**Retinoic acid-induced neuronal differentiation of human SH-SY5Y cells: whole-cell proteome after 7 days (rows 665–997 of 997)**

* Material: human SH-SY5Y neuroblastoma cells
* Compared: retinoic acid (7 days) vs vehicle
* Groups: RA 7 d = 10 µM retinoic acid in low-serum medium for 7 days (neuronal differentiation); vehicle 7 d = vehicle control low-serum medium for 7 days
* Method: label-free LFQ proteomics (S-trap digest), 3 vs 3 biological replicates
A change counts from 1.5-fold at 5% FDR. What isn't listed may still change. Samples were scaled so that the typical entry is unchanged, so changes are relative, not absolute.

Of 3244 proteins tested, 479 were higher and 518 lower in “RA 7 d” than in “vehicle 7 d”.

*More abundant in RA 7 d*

| gene | factor | same direction in |
| --- | --- | --- |
| RAB13 | 1.8× | 3/3 |
| GNAI1 | 1.8× | 3/3 |
| STXBP1 | 1.8× | 3/3 |
| TPRKB | 1.8× | 3/3 |
| TRIO | 1.8× | 3/3 |
| ATP6V0D1 | 1.8× | 3/3 |
| SIRT1 | 1.8× | 2/2 |
| AIDA | 1.8× | 3/3 |
| ARPC1B | 1.8× | 3/3 |
| LASP1 | 1.8× | 3/3 |
| HMGN3 | 1.8× | 3/3 |
| CRIP2 | 1.8× | 3/3 |
| OCIAD1 | 1.8× | 3/3 |
| GABARAPL2/GABARAPL1 | 1.8× | 3/3 |
| PRKACA | 1.8× | 3/3 |
| FLOT2 | 1.8× | 3/3 |
| TMOD1/TMOD4 | 1.7× | 3/3 |
| MACROH2A1 | 1.7× | 3/3 |
| GLA | 1.7× | 3/3 |
| ADD1 | 1.7× | 3/3 |
| CRMP1/DPYS | 1.7× | 3/3 |
| NOVA1 | 1.7× | 3/3 |
| SLC25A20 | 1.7× | 3/3 |
| SCG3 | 1.7× | 3/3 |
| EP400 | 1.7× | 3/3 |
| CTNNA1 | 1.7× | 3/3 |
| CHID1 | 1.7× | 3/3 |
| FKBP2 | 1.7× | 3/3 |
| RUSF1 | 1.7× | 3/3 |
| ECH1 | 1.7× | 3/3 |
| ERO1A/ERO1B | 1.7× | 3/3 |
| FLOT1 | 1.7× | 3/3 |
| TDRKH | 1.7× | 3/3 |
| AAAS | 1.7× | 3/3 |
| PRKACB | 1.7× | 3/3 |
| SSR1 | 1.7× | 3/3 |
| ELAVL4 | 1.7× | 3/3 |
| ARHGAP35 | 1.7× | 3/3 |
| DCUN1D1 | 1.7× | 2/2 |
| TCEAL5/TCEAL6 | 1.7× | 3/3 |
| DPYSL4 | 1.7× | 3/3 |
| HARS2 | 1.7× | 3/3 |
| TTYH3 | 1.7× | 3/3 |
| RANBP9 | 1.7× | 2/2 |
| MTFR1L | 1.7× | 3/3 |
| TMT1A | 1.7× | 3/3 |
| LRRC4B | 1.7× | 2/2 |
| RMDN1 | 1.7× | 3/3 |
| ILK | 1.7× | 3/3 |
| ANO6 | 1.7× | 3/3 |
| MOGS | 1.7× | 3/3 |
| ATL1 | 1.7× | 3/3 |
| CPT2 | 1.7× | 3/3 |
| MAP1B | 1.7× | 3/3 |
| SH3BGRL3 | 1.7× | 3/3 |
| WASF2/WASF3 | 1.7× | 3/3 |
| BAG1 | 1.7× | 3/3 |
| ATP6V0A1 | 1.7× | 3/3 |
| SEC23A | 1.7× | 3/3 |
| CNP | 1.7× | 3/3 |
| NT5C | 1.7× | 3/3 |
| MTDH | 1.7× | 3/3 |
| CAPZA2 | 1.7× | 3/3 |
| GSN/DNAI7 | 1.7× | 3/3 |
| CYC1 | 1.6× | 3/3 |
| LONP2 | 1.6× | 2/2 |
| PPOX | 1.6× | 3/3 |
| CEP41 | 1.6× | 3/3 |
| SPTBN1 | 1.6× | 3/3 |
| VPS18 | 1.6× | 3/3 |
| PPFIA1 | 1.6× | 2/2 |
| HSDL1 | 1.6× | 3/3 |
| RAB2A | 1.6× | 3/3 |
| PIP4K2B | 1.6× | 3/3 |
| AP2M1 | 1.6× | 3/3 |
| SORD | 1.6× | 3/3 |
| UBTF | 1.6× | 3/3 |
| SNAP25 | 1.6× | 3/3 |
| VPS33B | 1.6× | 3/3 |
| DCTN5 | 1.6× | 2/2 |
| TWF1 | 1.6× | 3/3 |
| NIPSNAP3A | 1.6× | 3/3 |
| HTRA2 | 1.6× | 3/3 |
| HNRNPH2 | 1.6× | 3/3 |
| OSBPL8 | 1.6× | 3/3 |
| ATP1B1 | 1.6× | 3/3 |
| AK3 | 1.6× | 3/3 |
| PSMC1 | 1.6× | 3/3 |
| CARHSP1 | 1.6× | 3/3 |
| RUFY3 | 1.6× | 3/3 |
| CYRIB/CYRIA | 1.6× | 3/3 |
| BPHL | 1.6× | 3/3 |
| MIA3 | 1.6× | 3/3 |
| UQCRFS1/UQCRFS1P1 | 1.6× | 3/3 |
| MAPK8 | 1.6× | 3/3 |
| ARL6IP5 | 1.6× | 3/3 |
| UBXN6 | 1.6× | 3/3 |
| MICAL1 | 1.6× | 3/3 |
| TP53RK | 1.6× | 3/3 |
| PTBP3 | 1.6× | 3/3 |
| SFXN3 | 1.6× | 3/3 |
| HID1 | 1.6× | 3/3 |
| HIBADH | 1.6× | 3/3 |
| CAPZB | 1.6× | 3/3 |
| NCAM1 | 1.6× | 3/3 |
| MYO1C | 1.6× | 3/3 |
| HK1/HKDC1 | 1.6× | 3/3 |
| CHLSN | 1.6× | 3/3 |
| ZNF428 | 1.6× | 3/3 |
| CKAP4 | 1.6× | 3/3 |
| PRPF4 | 1.6× | 3/3 |
| NENF | 1.6× | 3/3 |
| GALM | 1.6× | 3/3 |
| NUCB2 | 1.6× | 3/3 |
| ALDH3A2/ALDH3B2/ALDH3A1/… | 1.6× | 3/3 |
| PPP2R5E | 1.6× | 3/3 |
| UBLCP1 | 1.6× | 3/3 |
| CORO1B | 1.6× | 3/3 |
| ACOT9 | 1.6× | 3/3 |
| DLST | 1.6× | 3/3 |
| PCYOX1 | 1.5× | 3/3 |
| PNKP | 1.5× | 3/3 |
| DHX16 | 1.5× | 3/3 |
| RHBDD2 | 1.5× | 3/3 |
| SMPD4 | 1.5× | 3/3 |
| ANXA6 | 1.5× | 3/3 |
| MFGE8 | 1.5× | 3/3 |
| CACNA2D1 | 1.5× | 3/3 |
| UGP2 | 1.5× | 3/3 |
| PCYOX1L | 1.5× | 3/3 |
| IDH1 | 1.5× | 3/3 |
| SNX2 | 1.5× | 3/3 |
| IST1 | 1.5× | 3/3 |
| SUGP2 | 1.5× | 3/3 |
| SLC27A4 | 1.5× | 3/3 |
| NDUFB10 | 1.5× | 3/3 |
| DDAH1 | 1.5× | 3/3 |
| PRDX5 | 1.5× | 3/3 |
| NIPSNAP2 | 1.5× | 3/3 |
| FSD1 | 1.5× | 3/3 |
| PHPT1 | 1.5× | 3/3 |
| FDXR | 1.5× | 3/3 |
| NT5DC2 | 1.5× | 3/3 |
| RNPEP | 1.5× | 3/3 |
| IGFBP2 | 1.5× | 3/3 |
| VCL | 1.5× | 3/3 |
| AP2A1 | 1.5× | 3/3 |

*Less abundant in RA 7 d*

| gene | factor | same direction in |
| --- | --- | --- |
| LDHA/LDHAL6A | 1.8× | 3/3 |
| UCHL3 | 1.7× | 2/2 |
| GNPNAT1 | 1.7× | 3/3 |
| TCERG1 | 1.7× | 3/3 |
| RPS21 | 1.7× | 3/3 |
| FAM114A2 | 1.7× | 3/3 |
| RPS7 | 1.7× | 3/3 |
| LMNB2 | 1.7× | 3/3 |
| ABCD3 | 1.7× | 3/3 |
| PLOD3 | 1.7× | 3/3 |
| ACAT2 | 1.7× | 3/3 |
| NAA15 | 1.7× | 3/3 |
| NAP1L1 | 1.7× | 3/3 |
| ASNS | 1.7× | 3/3 |
| PLCB3 | 1.7× | 3/3 |
| POLR1A | 1.7× | 2/2 |
| MCM6 | 1.7× | 3/3 |
| MCM5 | 1.7× | 3/3 |
| SKIC3 | 1.7× | 3/3 |
| DRG1 | 1.7× | 3/3 |
| TXNDC5 | 1.7× | 3/3 |
| PPID | 1.7× | 3/3 |
| NOVA2 | 1.7× | 3/3 |
| TTLL12 | 1.7× | 3/3 |
| PNO1 | 1.7× | 3/3 |
| PPIF | 1.7× | 3/3 |
| PEX5 | 1.7× | 2/2 |
| STRBP | 1.7× | 3/3 |
| METAP1 | 1.7× | 3/3 |
| RPAP1 | 1.7× | 3/3 |
| MSH6 | 1.7× | 3/3 |
| SNX12 | 1.7× | 2/2 |
| TELO2 | 1.7× | 2/2 |
| EIF3B | 1.7× | 3/3 |
| GRPEL1 | 1.7× | 3/3 |
| RPL28 | 1.7× | 3/3 |
| ATIC | 1.7× | 3/3 |
| KPNA2 | 1.7× | 3/3 |
| ACOT2/ACOT1/ACOT6 | 1.7× | 3/3 |
| NTMT1 | 1.6× | 2/2 |
| NOSIP | 1.6× | 3/3 |
| PES1 | 1.6× | 3/3 |
| TOP1/TOP1MT | 1.6× | 3/3 |
| RELCH | 1.6× | 3/3 |
| HSPBP1 | 1.6× | 3/3 |
| MKI67 | 1.6× | 3/3 |
| ASPSCR1 | 1.6× | 2/2 |
| FDPS | 1.6× | 3/3 |
| WDR3 | 1.6× | 2/2 |
| NAA50 | 1.6× | 3/3 |
| TTC1 | 1.6× | 3/3 |
| CUX1 | 1.6× | 3/3 |
| NRDC | 1.6× | 3/3 |
| MAP2 | 1.6× | 3/3 |
| INTS7 | 1.6× | 3/3 |
| PIK3C3 | 1.6× | 2/2 |
| AASDHPPT | 1.6× | 3/3 |
| MMS19 | 1.6× | 3/3 |
| RPS24 | 1.6× | 3/3 |
| NAP1L4 | 1.6× | 3/3 |
| WDR77 | 1.6× | 3/3 |
| IPO4 | 1.6× | 3/3 |
| HSPH1 | 1.6× | 3/3 |
| FUBP1 | 1.6× | 3/3 |
| BRAT1 | 1.6× | 3/3 |
| PSME3IP1 | 1.6× | 2/2 |
| TRA2B | 1.6× | 3/3 |
| LBR | 1.6× | 3/3 |
| CPPED1 | 1.6× | 3/3 |
| DDX3X/DDX3Y/DDX4 | 1.6× | 3/3 |
| EIF2B1 | 1.6× | 3/3 |
| CCDC124 | 1.6× | 3/3 |
| MAK16 | 1.6× | 3/3 |
| FABP5/FABP5P3 | 1.6× | 3/3 |
| TARS2 | 1.6× | 3/3 |
| DDRGK1 | 1.6× | 3/3 |
| NME1 | 1.6× | 3/3 |
| RPS12 | 1.6× | 3/3 |
| GNAS | 1.6× | 3/3 |
| MCM3 | 1.6× | 3/3 |
| RPL10A | 1.6× | 3/3 |
| ISOC1 | 1.6× | 3/3 |
| DNM1 | 1.6× | 3/3 |
| NASP | 1.6× | 3/3 |
| PRPSAP2 | 1.6× | 3/3 |
| RANBP1 | 1.6× | 3/3 |
| ZC3H15 | 1.6× | 3/3 |
| IDH3B | 1.6× | 3/3 |
| USP34 | 1.6× | 3/3 |
| MARCKS | 1.5× | 3/3 |
| MRPS23 | 1.5× | 3/3 |
| NSUN5/NSUN5P2 | 1.5× | 3/3 |
| UTP14A | 1.5× | 3/3 |
| C1QBP | 1.5× | 3/3 |
| RCN1 | 1.5× | 3/3 |
| PROX1 | 1.5× | 3/3 |
| MTHFD1 | 1.5× | 3/3 |
| AATF | 1.5× | 3/3 |
| CPSF3 | 1.5× | 3/3 |
| DOCK7 | 1.5× | 3/3 |
| PPA1 | 1.5× | 3/3 |
| PRDX4 | 1.5× | 3/3 |
| PIAS1 | 1.5× | 2/2 |
| PTRH2 | 1.5× | 3/3 |
| NOP16 | 1.5× | 3/3 |
| NACA/NACA4P | 1.5× | 3/3 |
| DUT | 1.5× | 3/3 |
| AFDN | 1.5× | 3/3 |
| WDR75 | 1.5× | 3/3 |
| TPT1 | 1.5× | 3/3 |
| GAR1 | 1.5× | 3/3 |
| DDC | 1.5× | 3/3 |
| RPP30 | 1.5× | 3/3 |
| GTF2F1 | 1.5× | 3/3 |
| AK4 | 1.5× | 2/2 |
| SYAP1 | 1.5× | 3/3 |
| HPRT1 | 1.5× | 3/3 |
| NUP50 | 1.5× | 3/3 |
| ABCF1 | 1.5× | 3/3 |
| RPL13 | 1.5× | 3/3 |
| ATG3 | 1.5× | 2/2 |
| NAT10 | 1.5× | 3/3 |

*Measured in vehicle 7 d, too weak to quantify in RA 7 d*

| gene | replicates detected |
| --- | --- |
| DIMT1 | 3/3 |
| NUDT15 | 3/3 |
| NOP10 | 3/3 |
| PAK1IP1 | 3/3 |
| MARK2 | 3/3 |
| KYAT1 | 3/3 |
| COIL | 3/3 |
| DCAF1 | 3/3 |
| ERCC6L | 3/3 |
| POLA1 | 3/3 |
| RABL2B/RABL2A | 3/3 |
| UBE4A | 3/3 |
| UTP25 | 3/3 |
| ATM | 3/3 |
| DNAJC6 | 3/3 |
| NCDN | 3/3 |
| COX15 | 3/3 |
| CHD1 | 3/3 |
| TUT1 | 3/3 |
| SEPTIN10 | 3/3 |
| ARMCX3 | 3/3 |
| MTMR1 | 3/3 |
| ABR | 3/3 |
| QTRT2 | 3/3 |
| OSBPL9 | 3/3 |
| PDK1 | 3/3 |
| TTC28 | 3/3 |
| ITPR1 | 3/3 |
| UTP3 | 3/3 |
| RPTOR | 3/3 |
| LARP4B | 3/3 |
| MPC2 | 3/3 |
| TOR1B | 3/3 |
| DNAJC19 | 3/3 |
| TTC27 | 3/3 |
| DPH5 | 3/3 |
| YRDC | 3/3 |
| RABGGTA | 3/3 |
| ANKS1A | 3/3 |
| RBM19 | 3/3 |
| MED15 | 3/3 |
| NDC80 | 3/3 |
| MTARC1 | 3/3 |
| MOCS3 | 3/3 |
| ASCC3 | 3/3 |
| PALS2 | 3/3 |
| TRMT11 | 3/3 |
| HAUS3 | 3/3 |
| EXOC6 | 3/3 |
| ZWILCH | 3/3 |
| MT-ND4 | 3/3 |
| REEP6 | 3/3 |
| ZC3H13 | 3/3 |
| DIP2B | 3/3 |
| SMC5 | 3/3 |
| DNAJC17 | 3/3 |
| SMG1 | 3/3 |
| BIN1 | 3/3 |
| BAZ1A | 3/3 |
| CRADD | 3/3 |
| RINT1 | 3/3 |
| ECD | 3/3 |
| FADD | 3/3 |
| XPO6 | 3/3 |